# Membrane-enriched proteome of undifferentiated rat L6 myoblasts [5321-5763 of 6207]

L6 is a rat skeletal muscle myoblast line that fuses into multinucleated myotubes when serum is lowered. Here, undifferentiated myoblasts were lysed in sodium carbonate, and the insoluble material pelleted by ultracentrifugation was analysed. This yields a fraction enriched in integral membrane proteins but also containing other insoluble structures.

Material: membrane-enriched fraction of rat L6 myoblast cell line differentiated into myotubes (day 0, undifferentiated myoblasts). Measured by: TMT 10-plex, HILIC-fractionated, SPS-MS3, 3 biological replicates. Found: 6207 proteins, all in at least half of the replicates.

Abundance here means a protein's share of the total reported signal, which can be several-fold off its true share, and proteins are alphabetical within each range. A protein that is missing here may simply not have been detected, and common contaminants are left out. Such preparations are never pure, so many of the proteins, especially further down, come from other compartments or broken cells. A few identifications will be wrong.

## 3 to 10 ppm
* Transcription factor BTF3 (A0A0G2K4W2)
* Aaed1
* Abhd5
* Abi2
* Abl2
* Abt1
* Actbl2
* Acvr1b
* Adamts15
* Adamts5
* Aen
* Afg1l
* Ahsa2
* Akap6
* Akap8l
* Akt3
* Anapc10
* Anapc4
* Angel1
* Ankhd1
* Anxa8
* Ap3s2
* Ap4b1
* Aprt
* Aptx
* Arhgap42
* Armc5
* Arpp21
* Arrdc1
* Atf1
* Atf6b
* Atg7
* Atp8a2
* B3glct
* B4galt3
* B9d2
* Bahd1
* Bccip
* Bcl2l12
* Bdh2
* Bles03
* Braf
* Brd7
* Brwd3
* C1H10orf76
* Cab39l
* Cacfd1
* Cachd1
* Cc2d1a
* Ccdc71l
* Ccdc91
* Ccnl2
* Cdk16
* Cdk7
* Cdk9
* Cfap20
* Cfdp1
* Chst12
* Ciao3
* Clec16a
* Clk1
* Cln3
* Cmc1
* Cnot2
* Cnot7
* Coil
* Col8a1
* Commd1
* Commd2
* Cox6a2
* Cps1
* Crat
* Creld2
* Crot
* Cstf2t
* Ctps2
* Ctsf
* Cttnbp2nl
* Cuta
* Cwc27
* Dcaf6
* Dctn5
* Dcun1d5
* Ddi2
* Def8
* Dennd6a
* Dhx34
* Dhx40
* Dhx8
* Dlg3
* Dlg5
* Dll1
* Dmap1
* Dmwd
* Dnajb3
* Dnajb9
* Dnttip1
* Dnttip2
* Dock11
* Dock5
* Dock9
* Dopey1
* Dph6
* Drap1
* Dscc1
* Duox2
* Duoxa1
* Dyrk2
* Eef2k
* Efna5
* Eif4e2
* Emg1
* Eml4
* Entpd5
* Epg5
* Faim
* Fam91a1
* Fbxo3
* Fbxo45
* Fbxw17
* Fgf13
* Flvcr2
* Foxred1
* Fut11
* Fzd7
* Galc
* Gcfc2
* Gdf11
* Gemin8
* Glipr1
* Glul
* Gmcl1
* Gnpda1
* Golga4
* Gpr137
* Grwd1
* Gss
* Gtf2f1
* Gtf2h2
* H3f3c
* Hadh
* Haus4
* Hdac5
* Helz
* Hira
* Hspb2
* Iah1
* Ibtk
* Ift122
* Inpp4a
* Ints10
* Ip6k1
* Irf2bpl
* Irf3
* Iscu
* Isy1
* Itga10
* Itgb1bp2
* Itpk1
* Ivns1abp
* Jmjd6
* Kansl1
* Katna1
* Katnal1
* Kctd10
* Kctd3
* Keap1
* Kif14
* Klhdc8b
* Larp1b
* Lcmt1
* Ldb1
* Ldlrap1
* Lig4
* Limd1
* Lipa
* Lnx2
* LOC100911674
* LOC102547059
* LOC103694902
* LOC120096209
* LOC683761
* LOC685619
* Lrrc75a
* Lum
* Luzp1
* Lypla1
* Uncharacterized protein (M0RBV9)
* Man1c1
* Map2k5
* Map2k7
* Map3k7
* Map6
* Mat2b
* Mb21d1
* Mcrs1
* Med22
* Med28
* Mettl15
* Mettl2b
* Mill2
* Mis12
* Mkrn1
* Mkrn2
* Mmp11
* Mob2
* Mon1a
* Mphosph10
* Mpp6
* Mrpl14
* Mrpl32
* Mrpl4
* Mrpl40
* Msra
* Msto1
* Mthfs
* Mtmr3
* Mvb12a
* Myh7
* N6amt1
* Nadsyn1
* Nbn
* Ncaph
* Ncbp2
* Nedd1
* Nelfa
* Nelfe
* Nfatc4
* Nmnat1
* Noc4l
* Npdc1
* Npr2
* Nrde2
* Nsg2
* Nsmce1
* Ntmt1
* Nubpl
* Nudt12
* Nudt16l1
* Nudt4
* Nudt5
* Nufip1
* Nxt1
* Orc1
* Osbpl3
* Pak3
* Paqr8
* Paxbp1
* Pbx1
* Pcbd2
* Pcif1
* Pdcd2
* Pdcd2l
* Pde10a
* Pde6d
* Pex11g
* Pgpep1
* Phka1
* Phlda3
* Phospho1
* Plekha7
* Plekhf1
* Plekhf2
* Plekhm1
* Plpp1
* Plpp7
* Pmm1
* Pnkp
* Polb
* Pold3
* Pole3
* Polr3b
* Pop4
* Ppif
* Ppp1r12b
* Ppp2r5b
* Ppp4r2
* Ppp6r2
* Ppt2
* Prc1
* Prkab2
* Prkd2
* Prorp
* Prr11
* Psmf1
* Psmg4
* Ptch1
* Ptger4
* Ptp4a2
* Ptrhd1
* Qtrtd1
* Rad23a
* Rassf8
* Rbbp5
* Rbbp6
* Rbck1
* Rbm27
* Rbm5
* Rbm6
* Rbm7
* Rcor1
* RGD1304567
* RGD1310712
* RGD1559971
* RGD1560212
* RGD1562747
* RGD1565131
* Rgl2
* Rgs17
* Rgs3
* Rif1
* Ring1
* Riok1
* Rnaseh2b
* Rnd3
* Rnf157
* Rnf217
* Rnf26
* Rnf34
* Rnf5
* Rprd1b
* Rps6ka5
* Rsbn1
* Rwdd2b
* Scaper
* Sdhaf1
* Selo
* Sema6c
* Senp2
* Sephs1
* Sergef
* Setd1a
* Setdb1
* Sh3d19
* Sh3tc2
* Shprh
* Sipa1l3
* Sirt6
* Slain2
* Slc16a6
* Slc19a1
* Slc22a15
* Slc26a6
* Slc41a2
* Slfn13
* Slu7
* Smap2
* Sp3
* Speg
* Spr
* Srpx2
* Srr
* Srsf11
* Ssfa2
* Ssh1
* Ssh3
* St6gal1
* Stam2
* Stat6
* Stk11ip
* Stk39
* Strada
* Suv39h2
* Suz12
* Sybu
* Syngr1
* Szrd1
* Tbc1d12
* Tbc1d22a
* Tbl1x
* Tbpl1
* Tbrg4
* Tcf12
* Tcf20
* Tead4
* Tepsin
* Tfb1m
* Tfcp2
* Tgfbrap1
* Thtpa
* Timm9
* Tle3
* Tle5
* Tm6sf1
* Tmem135
* Tmem184b
* Tmem5
* Tnks1bp1
* Tnnt3
* Tnrc6b
* Tnrc6c
* Tns3
* Toe1
* Tox4
* Tp53bp1
* Trappc1
* Trappc2l
* Trappc4
* Trim13
* Trim2
* Triobp
* Trmt112
* Trmu
* Ttc3
* Ttf2
* Tti2
* Tubgcp5
* Tulp3
* U2af1l4
* Uba52
* Ubap1
* Ublcp1
* Ubxn6
* Uprt
* Urgcp
* Urm1
* Vars2
* Vegfa
* Vps37a
* Vps37c
* Vwa8
* Wdr12
* Wdr19
* Wdr37
* Wibg
* Wiz
* Wwox
* Xrcc1
* Ythdc1
* Ythdf1
* Zc3h14
* Zc3h15
* Zc3h7a
* Zcchc17
* Zcchc7
* Zdhhc9
* Zfc3h1
* Zfp385a
* Zfp638
* Zfyve16
* Zmym3
* Zmynd8
* Zranb2